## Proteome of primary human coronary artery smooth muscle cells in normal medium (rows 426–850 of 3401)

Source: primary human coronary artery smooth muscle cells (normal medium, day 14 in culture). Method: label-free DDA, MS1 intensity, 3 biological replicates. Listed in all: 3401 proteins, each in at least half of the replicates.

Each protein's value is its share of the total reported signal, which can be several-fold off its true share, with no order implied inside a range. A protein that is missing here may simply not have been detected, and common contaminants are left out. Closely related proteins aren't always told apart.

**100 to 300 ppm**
- A0A140VJS0 (Serine/threonine-protein phosphatase)
- A0A140VJS3 (Testicular tissue protein Li 149)
- A0A140VK27 (Leukotriene A(4) hydrolase)
- A0A140VK46 (Proteasome subunit beta)
- A0A1U9X9A1 (Valine--tRNA ligase)
- A8K2Q6 (Peptidyl-prolyl cis-trans isomerase)
- A8K2X4 (cDNA FLJ75401, highly similar to Homo sapiens endoglin (Osler-Rendu-Weber syndrome 1), mRNA)
- A8K492 (cDNA FLJ76789, highly similar to Homo sapiens methionine-tRNA synthetase (MARS), mRNA)
- A8K588 (cDNA FLJ76823, highly similar to Homo sapiens splicing factor, arginine/serine-rich 6 (SFRS6), mRNA)
- A8K651 (cDNA FLJ75700, highly similar to Homo sapiens complement component 1, q subcomponent binding protein (C1QBP), nuclear gene encoding mitochondrial protein, mRNA)
- A8K7Q1 (cDNA FLJ77770, highly similar to Homo sapiens nucleobindin 1 (NUCB1), mRNA)
- A8K7T4 (cDNA FLJ75774, highly similar to Homo sapiens lectin, mannose-binding 2 (LMAN2), mRNA)
- A8KAH7 (cDNA FLJ75444, highly similar to Homo sapiens protein kinase, cAMP-dependent, regulatory, type II, alpha (PRKAR2A), mRNA)
- ACAT1 (Acetyl-CoA acetyltransferase, mitochondrial) [P24752]
- ACO2 (Aconitate hydratase, mitochondrial) [A2A274]
- ADD1 (Alpha-adducin) [P35611]
- ADD3 (Adducin 3 (Gamma), isoform CRA_a) [Q5VU08]
- ADH1B (All-trans-retinol dehydrogenase [NAD(+)] ADH1B) [P00325]
- AIMP1 (Aminoacyl tRNA synthase complex-interacting multifunctional protein 1) [Q12904]
- AK1 (Adenylate kinase isoenzyme 1) [Q5T9B7]
- AK2 (Adenylate kinase 2, mitochondrial) [A0A140VK93]
- AK3 (GTP:AMP phosphotransferase AK3, mitochondrial) [Q7Z4Y4]
- AKR1C2 (Aldo-keto reductase family 1 member C2) [P52895]
- AKR7A2 (Aflatoxin B1 aldehyde reductase member 2) [O43488]
- ALCAM (CD166 antigen) [Q13740]
- ALDH18A1 (Delta-1-pyrroline-5-carboxylate synthase) [P54886]
- ALDH2 (Aldehyde dehydrogenase, mitochondrial) [P05091]
- ALDH7A1 (Alpha-aminoadipic semialdehyde dehydrogenase) [A0A1B0GW77]
- ALDH9A1 (4-trimethylaminobutyraldehyde dehydrogenase) [P49189]
- ANP32A (Acidic leucine-rich nuclear phosphoprotein 32 family member A) [P39687]
- ANXA7 (Annexin A7) [P20073]
- AP1B1 (AP-1 complex subunit beta-1) [Q10567]
- AP2M1 (AP-2 complex subunit mu) [E9PFW3]
- AP3B1 (Adaptor-related protein complex 3 beta 1 subunit isoform 1) [A0A0S2Z5J4]
- APEH (Acylamino-acid-releasing enzyme) [C9JIF9]
- APEX1 (DNA-(apurinic or apyrimidinic site) lyase) [Q5TZP7]
- APMAP (Adipocyte plasma membrane-associated protein) [Q9HDC9]
- APRT (Adenine phosphoribosyltransferase) [P07741]
- ARF1 (ADP-ribosylation factor 1, isoform CRA_a) [A0A024R3Q3]
- ARF5 (ADP-ribosylation factor 5) [A4D0Z3]
- ARFGAP1 (ADP-ribosylation factor GTPase-activating protein 1) [Q8N6T3]
- ARPC1B (Actin-related protein 2/3 complex subunit) [A4D275]
- ARPC2 (Actin-related protein 2/3 complex subunit 2) [O15144]
- ARPC4-TTLL3 (Actin-related protein 2/3 complex subunit 4) [F8WCF6]
- ASPH (Aspartyl/asparaginyl beta-hydroxylase) [Q12797]
- ATL3 (Atlastin-3) [Q6DD88]
- ATOX1 (Copper transport protein ATOX1) [E5RIM7]
- ATP1B3 (Sodium/potassium-transporting ATPase subunit beta-3) [P54709]
- ATP2B1 (Plasma membrane calcium-transporting ATPase 1) [P20020]
- ATP2B4 (Plasma membrane calcium-transporting ATPase 4) [P23634]
- ATP5F1D (ATP synthase F(1) complex subunit delta, mitochondrial) [P30049]
- ATP5PD (ATP synthase peripheral stalk subunit d, mitochondrial) [O75947]
- ATP5PO (ATP synthase peripheral stalk subunit OSCP, mitochondrial) [P48047]
- ATP6V0D1 (V-type proton ATPase subunit) [F5GYQ1]
- ATP6V1C1 (V-type proton ATPase subunit C 1) [P21283]
- ATP6V1E1 (ATPase, H+ transporting, lysosomal 31kDa, V1 subunit E isoform 1) [Q53Y06]
- B2R4C0 (60S ribosomal protein L18a)
- B2R4C1 (cDNA, FLJ92036, highly similar to Homo sapiens ribosomal protein L31 (RPL31), mRNA)
- B2R4D8 (60S ribosomal protein L27)
- B2R5R5 (cDNA, FLJ92583, highly similar to Homo sapiens glycogenin (GYG), mRNA)
- B2R6D0 (26S proteasome non-ATPase regulatory subunit 1)
- B2R6N9 (cDNA, FLJ93042, highly similar to Homo sapiens signal sequence receptor, alpha (translocon-associated protein alpha) (SSR1), mRNA)
- B2R6S9 (cDNA, FLJ93097, highly similar to Homo sapiens low density lipoprotein receptor-related protein associated protein 1 (LRPAP1), mRNA)
- B2R7P8 (cDNA, FLJ93545, highly similar to Homo sapiens 5-aminoimidazole-4-carboxamide ribonucleotide formyltransferase/IMP cyclohydrolase (ATIC), mRNA)
- B2R959 (cDNA, FLJ94229, highly similar to Homo sapiens heterogeneous nuclear ribonucleoprotein L (HNRPL),mRNA)
- B2RAW0 (cDNA, FLJ95154, highly similar to Homo sapiens disabled homolog 2, mitogen-responsive phosphoprotein (Drosophila) (DAB2), mRNA)
- B2RE46 (cDNA, FLJ96923, highly similar to Homo sapiens ribophorin II (RPN2), mRNA)
- B3KME2 (cDNA FLJ10772 fis, clone NT2RP4000243, highly similar to Cartilage-associated protein)
- B3KML1 (cDNA FLJ11308 fis, clone PLACE1010074, highly similar to Sorting nexin-2)
- B3KN59 (cDNA FLJ13673 fis, clone PLACE1011858, highly similar to BAG family molecular chaperone regulator 2)
- B3KQB4 (PRA1 family protein)
- B4DPD5 (Ubiquitin thioesterase)
- B4DVA7 (Beta-hexosaminidase)
- B4E0X1 (Beta-2-microglobulin)
- B4E1J8 (cDNA FLJ56285, highly similar to ADP-ribosylation factor-like protein 8B)
- B4E1T5 (cDNA FLJ55764, highly similar to Apolipoprotein-L2)
- B4E1U9 (cDNA FLJ54776, highly similar to Cell division control protein 42 homolog)
- B7Z6Q5 (Beta-galactosidase)
- B7Z8W8 (Reticulon)
- B7Z9B8 (cDNA FLJ56912, highly similar to Fibulin-2)
- B7ZB83 (cDNA, FLJ79447, highly similar to Nucleosome assembly protein 1-like 4)
- BSG (Basigin) [P35613]
- C14orf166 (RNA transcription, translation and transport factor protein) [Q549M8]
- C1orf198 (Chromosome 1 open reading frame 198, isoform CRA_a) [A0A024R3S1]
- C1orf24 (Chromosome 1 open reading frame 24, isoform CRA_a) [A0A024R978]
- C4A (Complement C4-A) [A0A0G2JPR0]
- CALU (Calumenin, isoform CRA_a) [A0A024R755]
- CAPN1 (Calpain-1 catalytic subunit) [P07384]
- CAPRIN1 (Caprin-1) [Q14444]
- CAPZA2 (Capping protein (Actin filament) muscle Z-line, alpha 2) [A4D0V4]
- CAVIN3 (Caveolae-associated protein 3) [Q969G5]
- CD47 (Leukocyte surface antigen CD47) [Q08722]
- CD81 (Tetraspanin) [A6NMH8]
- CD9 (Tetraspanin) [G8JLH6]
- CDV3 (Protein CDV3 homolog) [Q9UKY7]
- CEMIP (Cell migration-inducing and hyaluronan-binding protein) [Q8WUJ3]
- CHCHD3 (MICOS complex subunit) [F8WAR4]
- CLTA (Clathrin light chain A) [P09496]
- CLTB (Clathrin light chain) [A0A024R7S3]
- CMPK1 (UMP-CMP kinase) [P30085]
- CNDP2 (Cytosolic non-specific dipeptidase) [Q96KP4]
- COL5A1 (Collagen, type V, alpha 1, isoform CRA_a) [A0A024R8E5]
- COL6A2 (Collagen alpha-2(VI) chain) [P12110]
- COPB2 (Coatomer subunit beta') [P35606]
- COPE (Coatomer subunit epsilon) [O14579]
- CORO1B (Coronin) [A0A024R5K1]
- COX2 (Cytochrome c oxidase subunit 2) [A0A023QZ25]
- COX5A (Cytochrome c oxidase subunit 5A, mitochondrial) [P20674]
- COX5B (Cytochrome c oxidase subunit 5B, mitochondrial) [P10606]
- COX6B1 (Cytochrome c oxidase subunit 6B1) [P14854]
- CPNE1 (Copine-1) [B0QZ18]
- CS (Citrate synthase) [A0A024RB75]
- CSDE1 (Cold shock domain containing E1, RNA-binding, isoform CRA_a) [A0A024R0E2]
- CSE1L (Exportin-2) [P55060]
- CSRP2 (Cysteine and glycine-rich protein 2) [F8VW96]
- CTNNB1 (Catenin beta-1) [A0A2R8Y5A3]
- CTSA (Carboxypeptidase) [X6R8A1]
- CYB5R1 (NADH-cytochrome b5 reductase 1) [Q9UHQ9]
- CYBRD1 (Plasma membrane ascorbate-dependent reductase CYBRD1) [Q53TN4]
- DARS1 (Aspartate--tRNA ligase, cytoplasmic) [P14868]
- DBNL (Drebrin-like protein) [Q9UJU6]
- DDAH1 (N(G),N(G)-dimethylarginine dimethylaminohydrolase 1) [O94760]
- DDOST (Dolichyl-diphosphooligosaccharide--protein glycosyltransferase 48 kDa subunit) [A0A024RAD5]
- DDX3X (ATP-dependent RNA helicase DDX3X) [A0A2R8Y645]
- DDX5 (ATP-dependent RNA helicase DDX5) [B5BUE6]
- DHX9 (ATP-dependent RNA helicase A) [Q08211]
- DKFZp686E1899 (Uncharacterized protein DKFZp686E1899) [Q5HYL6]
- DLST (Dihydrolipoyllysine-residue succinyltransferase component of 2-oxoglutarate dehydrogenase complex, mitochondrial) [P36957]
- DNM2 (Dynamin-2) [P50570]
- DPP3 (Dipeptidyl peptidase 3) [G3V180]
- DYNC1I2 (Cytoplasmic dynein 1 intermediate chain 2) [Q13409]
- DYNC1LI2 (Cytoplasmic dynein 1 light intermediate chain 2) [O43237]
- E9KL30 (Proteasome subunit beta)
- ECHS1 (Enoyl-CoA hydratase, mitochondrial) [P30084]
- EDIL3 (EGF-like repeat and discoidin I-like domain-containing protein 3) [O43854]
- EIF2S1 (Eukaryotic translation initiation factor 2 subunit 1) [P05198]
- EIF3CL (Eukaryotic translation initiation factor 3 subunit C-like protein) [B5ME19]
- EIF3D (Eukaryotic translation initiation factor 3 subunit D) [O15371]
- EIF3E (Eukaryotic translation initiation factor 3 subunit E) [P60228]
- EIF3F (Eukaryotic translation initiation factor 3 subunit F) [B3KSH1]
- EIF3L (Eukaryotic translation initiation factor 3 subunit L) [B0QY89]
- EIF3S2 (Eukaryotic translation initiation factor 3 subunit I) [Q5U0F4]
- EIF3S9 (Eukaryotic translation initiation factor 3 subunit B) [A0A024R821]
- EIF4H (Eukaryotic translation initiation factor 4H) [Q15056]
- EIF5 (Eukaryotic translation initiation factor 5, isoform CRA_b) [A0A024R6Q1]
- EIF6 (Eukaryotic translation initiation factor 6) [P56537]
- ELAVL1 (ELAV-like protein 1) [Q15717]
- ELOB (Elongin-B) [Q15370]
- EMD (Emerin) [P50402]
- EMILIN1 (EMILIN-1) [Q9Y6C2]
- EML4 (Echinoderm microtubule-associated protein-like 4) [Q9HC35]
- ENAH (Protein enabled homolog) [Q8N8S7]
- EPHX1 (Epoxide hydrolase) [R4SBI6]
- ERGIC1 (Endoplasmic reticulum-Golgi intermediate compartment protein 1) [Q969X5]
- ERLIN2 (Erlin-2) [O94905]
- ERO1A (ERO1-like protein alpha) [Q96HE7]
- ESD (S-formylglutathione hydrolase) [A0A140VJJ2]
- ETFA (Electron-transfer-flavoprotein alpha polypeptide isoform 1) [A0A0S2Z3L0]
- ETFB (Electron transfer flavoprotein subunit beta) [P38117]
- EZR (Ezrin) [E7EQR4]
- F8W031 (DUF3456 domain-containing protein)
- FABP3 (Fatty acid-binding protein, heart) [P05413]
- FABP5 (Fatty acid-binding protein 5) [Q01469]
- FAM120A (Constitutive coactivator of PPAR-gamma-like protein 1) [Q9NZB2]
- FAM3C (Protein FAM3C) [Q92520]
- FAM62A (Family with sequence similarity 62 (C2 domain containing), member A, isoform CRA_a) [A0A024RB16]
- FARSB (Phenylalanine--tRNA ligase beta subunit) [Q9NSD9]
- FDPS (Farnesyl pyrophosphate synthase) [P14324]
- FGFR2-AHCYL1 (Adenosylhomocysteinase) [V5YQL4]
- FH (Fumarate hydratase isoform 1) [A0A0S2Z4C3]
- FKBP1A (Peptidylprolyl isomerase) [Q0VDC6]
- FKBP3 (Peptidyl-prolyl cis-trans isomerase FKBP3) [Q00688]
- FLOT2 (Flotillin-2) [E7EMK3]
- GAA (Glucosidase, alpha acid (Pompe disease, glycogen storage disease type II), isoform CRA_a) [A0A024R8Q1]
- GDI1 (Rab GDP dissociation inhibitor) [A0A0S2Z3X8]
- GLG1 (Golgi apparatus protein 1) [Q92896]
- GLO1 (Lactoylglutathione lyase) [Q04760]
- GLRX3 (Glutaredoxin-3) [O76003]
- GNAS (Guanine nucleotide-binding protein G(s) subunit alpha isoforms XLas) [Q5JWF2]
- GNB1 (Guanine nucleotide binding protein (G protein), beta polypeptide 1, isoform CRA_a) [A0A024R056]
- GNB2 (Guanine nucleotide-binding protein G(I)/G(S)/G(T) subunit beta-2) [P62879]
- GOT1 (Aspartate aminotransferase, cytoplasmic) [P17174]
- GPX8 (Probable glutathione peroxidase 8) [Q8TED1]
- GRHPR (Glyoxylate reductase/hydroxypyruvate reductase) [U3KQ56]
- GSTM3 (Glutathione S-transferase Mu 3) [P21266]
- H1-3 (Histone H1.3) [P16402]
- H1-5 (Histone H1.5) [P16401]
- H3BN98 (40S ribosomal protein S15a)
- H3BNC9 (Cytoplasmic polyadenylation element-binding protein 1)
- HARS1 (Histidine--tRNA ligase, cytoplasmic) [P12081]
- hCG_2001986 (HCG2001986, isoform CRA_a) [A0A024R5X2]
- hCG_2005638 (RNA helicase) [A0A024RCM3]
- HEBP1 (Heme binding protein 1, isoform CRA_a) [A0A024RAS8]
- HEL-211 (Epididymis luminal protein 211) [V9HW77]
- HEL-75 (Glutathione reductase) [V9HW90]
- HEL-S-112 (Epididymis secretory protein Li 112) [V9HW92]
- HEL-S-115 (SH3 domain-binding glutamic acid-rich-like protein) [V9HW48]
- HEL-S-299 (Abhydrolase domain containing 14B, isoform CRA_a) [V9HW87]
- HEL-S-310 (Epididymis secretory protein Li 310) [V9HW01]
- HEL-S-53e (Aldehyde dehydrogenase 1 family, member A1, isoform CRA_a) [V9HW83]
- HEL-S-64p (Glutathione synthetase) [V9HWJ1]
- HEL-S-71 (Epididymis secretory protein Li 71) [V9HW41]
- HEL-S-90n (Nicotinate-nucleotide pyrophosphorylase [carboxylating]) [V9HWJ5]
- HM13 (Signal peptide peptidase) [Q8TCT9]
- HMGB1 (High-mobility group box 1, isoform CRA_a) [A0A024RDR0]
- HNRNPA3 (Heterogeneous nuclear ribonucleoprotein A3) [P51991]
- HNRNPDL (Heterogeneous nuclear ribonucleoprotein D-like) [O14979]
- HNRNPH3 (Heterogeneous nuclear ribonucleoprotein H3) [P31942]
- HNRNPR (Heterogeneous nuclear ribonucleoprotein R) [O43390]
- HNRNPUL2 (Heterogeneous nuclear ribonucleoprotein U-like protein 2) [Q1KMD3]
- HSD17B10 (Hydroxysteroid dehydrogenase 10 isoform 1) [A0A0S2Z410]
- HSD17B4 (Hydroxysteroid (17-beta) dehydrogenase 4, isoform CRA_b) [A0A0S2Z4J1]
- HSPG2 (Heparan sulfate proteoglycan 2 (Perlecan), isoform CRA_b) [A0A024RAB6]
- HSPH1 (Heat shock 105kDa/110kDa protein 1, isoform CRA_c) [A0A024RDS1]
- HTRA1 (Serine protease HTRA1) [Q92743]
- IARS2 (Isoleucine--tRNA ligase, mitochondrial) [Q9NSE4]
- IDH2 (Isocitrate dehydrogenase [NADP], mitochondrial) [P48735]
- IFITM3 (Interferon-induced transmembrane protein 3) [Q01628]
- IGFBP7 (Insulin-like growth factor-binding protein 7) [Q16270]
- IKBIP (Inhibitor of nuclear factor kappa-B kinase-interacting protein) [Q70UQ0]
- ILF2 (Interleukin enhancer-binding factor 2) [Q12905]
- ILK (Integrin-linked protein kinase) [A0A0A0MTH3]
- IMPDH2 (Inosine-5'-monophosphate dehydrogenase 2) [P12268]
- ITGA11 (Integrin alpha-11) [Q9UKX5]
- KARS1 (Lysine--tRNA ligase) [Q15046]
- KCTD12 (BTB/POZ domain-containing protein KCTD12) [Q96CX2]
- KHSRP (Far upstream element-binding protein 2) [Q92945]
- KIAA1033 (KIAA1033 protein) [B7ZKT9]
- KLC1 (Kinesin light chain 1) [G3V5R9]
- KRT7 (Keratin, type II cytoskeletal 7) [P08729]
- LAMC1 (Laminin subunit gamma-1) [P11047]
- LAMTOR1 (Ragulator complex protein LAMTOR1) [Q6IAA8]
- LMNB1 (Lamin-B1) [P20700]
- LONP1 (Lon protease homolog, mitochondrial) [E5KMI6]
- LPP (Lipoma-preferred partner) [Q93052]
- LRPPRC (Leucine-rich PPR-motif containing) [E5KNY5]
- LRRFIP1 (Leucine-rich repeat flightless-interacting protein 1) [Q32MZ4]
- LTB4DH (Leukotriene B4 12-hydroxydehydrogenase, isoform CRA_a) [A0A024R172]
- LUM (Lumican) [P51884]
- MACF1 (Microtubule-actin cross-linking factor 1, isoforms 1/2/3/5) [H3BQK9]
- MAP1A (Microtubule-associated protein 1A) [E9PGC8]
- MAPK3 (Mitogen-activated protein kinase 3) [P27361]
- MAPRE1 (Microtubule-associated protein RP/EB family member 1) [Q15691]
- MATR3 (Matrin-3) [A8MXP9]
- MIF (Macrophage migration inhibitory factor) [I4AY87]
- MME (Neprilysin) [P08473]
- MPRIP (Myosin phosphatase Rho-interacting protein) [Q6WCQ1]
- MTHFD1 (C-1-tetrahydrofolate synthase, cytoplasmic) [F5H2F4]
- MTPN (Myotrophin) [P58546]
- MXRA7 (Matrix-remodeling-associated protein 7) [P84157]
- MYDGF (Myeloid-derived growth factor) [M0QYN0]
- MYO1D (Unconventional myosin-Id) [O94832]
- NACA (Nascent polypeptide-associated complex subunit alpha, muscle-specific form) [E9PAV3]
- NAGK (N-acetyl-D-glucosamine kinase) [Q9UJ70]
- NAMPT (Nicotinamide phosphoribosyltransferase) [P43490]
- NEXN (Nexilin) [Q0ZGT2]
- NID2 (Nidogen-2) [Q14112]
- NNT (NAD(P) transhydrogenase, mitochondrial) [Q13423]
- NONO (Non-POU domain containing octamer-binding isoform 1) [A0A0S2Z4Z9]
- NPC2 (NPC intracellular cholesterol transporter 2) [G3V3D1]
- NQO1 (NAD(P)H dehydrogenase [quinone] 1) [P15559]
- NUCB2 (Nucleobindin 2, isoform CRA_b) [A0A087WSV8]
- NUDC (Nuclear migration protein nudC) [Q9Y266]
- OGDH (2-oxoglutarate dehydrogenase complex component E1) [Q02218]
- okuribin (Nuclear envelope protein okuribin) [A3KC71]
- OLA1 (Obg-like ATPase 1) [J3KQ32]
- OPTN (Optineurin isoform 1) [A0A0S2Z500]
- PA2G4 (Proliferation-associated 2G4, 38kDa, isoform CRA_a) [A0A024RB85]
- PAK2 (Serine/threonine-protein kinase PAK 2) [Q13177]
- PAPSS2 (3'-phosphoadenosine 5'-phosphosulfate synthase 2, isoform CRA_b) [Q5TB52]
- PARVA (Alpha-parvin) [J3KNQ4]
- PCK2 (Phosphoenolpyruvate carboxykinase 2 isoform 1) [A0A0S2Z430]
- PCMT1 (Protein-L-isoaspartate O-methyltransferase) [H7BY58]
- PDHB (Pyruvate dehydrogenase E1 component subunit beta, mitochondrial) [P11177]
- PDIA5 (Protein disulfide-isomerase A5) [Q14554]
- PDLIM2 (PDZ and LIM domain protein 2) [Q96JY6]
- PDLIM4 (PDZ and LIM domain protein 4) [P50479]
- PEDS1-UBE2V1 (HCG2044781) [I3L0A0]
- PFN2 (Profilin) [D3DNI2]
- PGLS (6-phosphogluconolactonase) [O95336]
- PGRMC1 (PGRMC1 protein) [Q6IB11]
- PHB2 (Prohibitin-2) [Q99623]
- PICALM (Phosphatidylinositol binding clathrin assembly protein, isoform CRA_i) [A0A024R5P1]
- PITRM1 (Presequence protease, mitochondrial) [Q5JRX3]
- PKM2 (Pyruvate kinase) [A0A024R5Z9]
- PLBD2 (Putative phospholipase B-like 2) [Q8NHP8]
- PLD3 (Phospholipase D family, member 3, isoform CRA_b) [A0A024R0Q4]
- PLEKHC1 (Pleckstrin homology domain containing, family C (With FERM domain) member 1, isoform CRA_b) [A0A024R687]
- PLOD1 (Procollagen-lysine 1, 2-oxoglutarate 5-dioxygenase 1, isoform CRA_a) [A0A024R4H0]
- PLOD3 (Multifunctional procollagen lysine hydroxylase and glycosyltransferase LH3) [O60568]
- PML (Protein PML) [P29590]
- PPL (Periplakin) [O60437]
- PPP1R7 (Protein phosphatase 1, regulatory subunit 7, isoform CRA_b) [A0A140VK83]
- PRCP (Prolylcarboxypeptidase (Angiotensinase C), isoform CRA_a) [A0A024R5L0]
- PRIC295 (Peroxisome proliferator activated receptor interacting complex protein) [E1NZA1]
- PRKAR1A (Protein kinase, cAMP-dependent, regulatory, type I, alpha (Tissue specific extinguisher 1), isoform CRA_a) [B2R5T5]
- PRPS1 (Ribose-phosphate pyrophosphokinase 1) [P60891]
- PSMA2 (Proteasome subunit alpha type-2) [P25787]
- PSMA4 (Proteasome subunit alpha type-4) [P25789]
- PSMA6 (Proteasome subunit alpha type) [G3V5Z7]
- PSMB2 (Proteasome subunit beta type-2) [P49721]
- PSMB5 (Proteasome subunit beta type-5) [P28074]
- PSMB6 (Proteasome subunit beta) [Q6IAT9]
- PSMC2 (26S proteasome regulatory subunit 7) [P35998]
- PSMC4 (Proteasome (Prosome, macropain) 26S subunit, ATPase, 4, isoform CRA_b) [A8K2M0]
- PSMC6 (26S proteasome regulatory subunit 10B) [A0A087X2I1]
- PSMD13 (Proteasome (Prosome, macropain) 26S subunit, non-ATPase, 13, isoform CRA_a) [A0A024R201]
- PSMD3 (26S proteasome non-ATPase regulatory subunit 3) [O43242]
- PSMD4 (26S proteasome non-ATPase regulatory subunit 4) [P55036]
- PSME2 (Proteasome activator complex subunit 2) [A0A087X1Z3]
- PTBP1 (Polypyrimidine tract-binding protein 1) [A0A0U1RRM4]
- PTGES3 (Prostaglandin E synthase 3 (Cytosolic), isoform CRA_c) [B3KUY2]
- PTMS (Parathymosin) [A0A158RFU3]
- Q13344 (Fus-like protein)
- Q8N7G1 (Purine nucleoside phosphorylase)
- Q9Y3E8 (CGI-150 protein)
- QARS1 (Glutamine--tRNA ligase) [P47897]
- RAB10 (Ras-related protein Rab-10) [P61026]
- RAB14 (Ras-related protein Rab-14) [P61106]
- RAB2 (RAB2, member RAS oncogene family, isoform CRA_a) [A0A024R7V6]
- RAB6A (RAB6A, member RAS oncogene family, isoform CRA_b) [A0A024R5H8]
- RAC1 (Ras-related C3 botulinum toxin substrate 1 (Rho family, small GTP binding protein Rac1)) [A4D2P0]
- RAI14 (Ankycorbin) [Q9P0K7]
- RALA (Ras-related protein Ral-A) [P11233]
- RANBP1 (RAN binding protein 1, isoform CRA_g) [A0A140VK94]
- RAP1GDS1 (Rap1 GTPase-GDP dissociation stimulator 1) [P52306]
- RCN2 (Reticulocalbin-2) [Q14257]
- RDX (Radixin) [A0A2R8Y5S7]
- REEP5 (Receptor expression-enhancing protein 5) [Q00765]
- REXO2 (Oligoribonuclease, mitochondrial) [Q9Y3B8]
- RNPEP (Aminopeptidase B) [Q9H4A4]
- RPL13 (Large ribosomal subunit protein eL13) [P26373]
- RPL15 (Ribosomal protein L15) [A0A024R2Q4]
- RPL17-C18orf32 (Protein RPL17-C18orf32) [A0A0A6YYL6]
- RPL18 (60S ribosomal protein L18) [J3QQ67]
- RPL19 (Large ribosomal subunit protein eL19) [P84098]
- RPL22 (Large ribosomal subunit protein eL22) [P35268]
- RPL23A (60S ribosomal protein L23a) [A8MUS3]
- RPL27A (Large ribosomal subunit protein uL15) [P46776]
- RPL28 (60S ribosomal protein L28) [H0YKD8]
- RPL34 (Ribosomal protein L34, isoform CRA_a) [A0A024RDH8]
- RPL38 (Large ribosomal subunit protein eL38) [P63173]
- RPL8 (Large ribosomal subunit protein uL2) [P62917]
- RPL9 (Large ribosomal subunit protein uL6) [P32969]
- RPS10 (Small ribosomal subunit protein eS10) [P46783]
- RPS11 (Small ribosomal subunit protein uS17) [P62280]
- RPS12 (Small ribosomal subunit protein eS12) [P25398]
- RPS13 (Small ribosomal subunit protein uS15) [P62277]
- RPS14 (Small ribosomal subunit protein uS11) [P62263]
- RPS20 (Small ribosomal subunit protein uS10) [P60866]
- RPS21 (Small ribosomal subunit protein eS21) [P63220]
- RPS5 (Small ribosomal subunit protein uS7) [P46782]
- RPS6 (40S ribosomal protein S6) [A2A3R6]
- RPS7 (Small ribosomal subunit protein eS7) [P62081]
- RRAS (Ras-related protein R-Ras) [P10301]
- RRAS2 (Ras-related protein R-Ras2) [P62070]
- RUVBL1 (RuvB-like helicase) [B5BUB1]
- RUVBL2 (RuvB-like 2) [Q9Y230]
- S100A16 (Protein S100-A16) [Q96FQ6]
- SARS (Serine--tRNA ligase, cytoplasmic) [Q5T5C7]
- SCRN1 (Secernin 1) [A0A090N7T9]
- SDCBP (Syndecan binding protein (Syntenin), isoform CRA_a) [G5EA09]
- SDF4 (Stromal cell derived factor 4, isoform CRA_c) [A0A024R084]
- SDHA (Succinate dehydrogenase [ubiquinone] flavoprotein subunit, mitochondrial) [P31040]
- SEC13 (Protein SEC13 homolog) [P55735]
- SEC24D (Protein transport protein Sec24D) [O94855]
- SEC61A1 (cDNA FLJ59739, highly similar to Protein transport protein Sec61 subunit alpha isoform 1) [B4DR61]
- SELENBP1 (Methanethiol oxidase) [Q13228]
- SERPINB6 (Serpin B6) [A0A087X1N8]
- SET (SET translocation (Myeloid leukemia-associated), isoform CRA_b) [A0A024R895]
- SFPQ (Splicing factor, proline- and glutamine-rich) [P23246]
- SFRS3 (Splicing factor arginine/serine-rich 3) [B2R6F3]
- SH3GL1 (Endophilin-A2) [Q99961]
- SH3GLB1 (Endophilin-B1) [A0A087WW40]
- SHMT2 (Serine hydroxymethyltransferase, mitochondrial) [P34897]
- SLC25A1 (Plasma membrane citrate carrier) [D9HTE9]
- SLC25A3 (Solute carrier family 25 member 3) [Q00325]
- SLC3A2 (Amino acid transporter heavy chain SLC3A2) [P08195]
- SPARC (Secreted protein, acidic, cysteine-rich (Osteonectin), isoform CRA_a) [D3DQH8]
- SRI (Sorcin) [P30626]
- SRM (Spermidine synthase) [P19623]
- SRSF1 (Serine/arginine-rich-splicing factor 1) [J3KTL2]
- SSB (Autoantigen La) [B5BUB5]
- SSBP1 (Single-stranded DNA binding protein 1) [A4D1U3]
- SSR4 (Translocon-associated protein subunit delta) [P51571]
- STK26 (Serine/threonine-protein kinase 26) [B4E0Y9]
- STRAP (Serine-threonine kinase receptor-associated protein) [Q9Y3F4]
- STT3A (Dolichyl-diphosphooligosaccharide--protein glycosyltransferase subunit STT3A) [P46977]
- STX12 (Syntaxin-12) [Q86Y82]
- STX7 (Syntaxin-7) [O15400]
- TARS1 (Threonine--tRNA ligase 1, cytoplasmic) [P26639]
- TAX1BP3 (Tax1-binding protein 3) [O14907]
- TGFB1I1 (Transforming growth factor beta-1-induced transcript 1 protein) [O43294]
- TGFBI (Transforming growth factor-beta-induced protein ig-h3) [Q15582]
- THY1 (Thy-1 membrane glycoprotein) [E9PNQ8]
- TMED2 (Transmembrane emp24 domain-containing protein 2) [Q15363]
- TMED9 (Transmembrane emp24 domain-containing protein 9) [Q9BVK6]
- TMEM43 (Transmembrane protein 43 isoform 1) [A0A024R2F9]
- TMX3 (Protein disulfide-isomerase TMX3) [Q96JJ7]
- TNC (Tenascin) [P24821]
- TNKS1BP1 (182 kDa tankyrase-1-binding protein) [Q9C0C2]
- TNPO1 (Transportin-1) [Q92973]
- TNS1 (Tensin-1) [A0A2R8Y4T1]
- TPP1 (Tripeptidyl peptidase I, isoform CRA_a) [D3DQU2]
- TRIM28 (Transcription intermediary factor 1-beta) [Q13263]
- TRIOBP (TRIO and F-actin-binding protein) [Q9H2D6]
- TUBA4A (Tubulin alpha-4A chain) [P68366]
- TUBB3 (Tubulin beta-3 chain) [Q13509]
- UACA (Uveal autoantigen with coiled-coil domains and ankyrin repeats) [Q9BZF9]
- UBAP2L (Ubiquitin-associated protein 2-like) [Q14157]
- UBE2K (Ubiquitin-conjugating enzyme E2 K) [P61086]
- UBE2L3 (Ubiquitin-conjugating enzyme E2L 3, isoform CRA_a) [A0A024R1A4]
- UBXN6 (UBX domain-containing protein 6) [Q9BZV1]
- UCC1 (Ependymin related protein 1 (Zebrafish), isoform CRA_b) [A4D1W8]
- UQCRC1 (Cytochrome b-c1 complex subunit 1, mitochondrial) [P31930]
- UQCRC2 (Cytochrome b-c1 complex subunit 2, mitochondrial) [P22695]
- USP14 (Ubiquitin carboxyl-terminal hydrolase 14) [P54578]
- UTRN (Utrophin) [P46939]
- VAPA (Vesicle-associated membrane protein-associated protein A) [Q9P0L0]
- VASP (Vasodilator-stimulated phosphoprotein isoform 3) [A0A0S2Z4I9]
- VPS26A (Vacuolar protein sorting-associated protein 26A) [O75436]
- VPS53 (Vacuolar protein sorting-associated protein 53 homolog) [Q5VIR6]
- XPNPEP1 (Xaa-Pro aminopeptidase 1) [Q9NQW7]
- XRCC5 (X-ray repair cross-complementing protein 5) [P13010]
- YKT6 (SNARE protein Ykt6) [A4D2J0]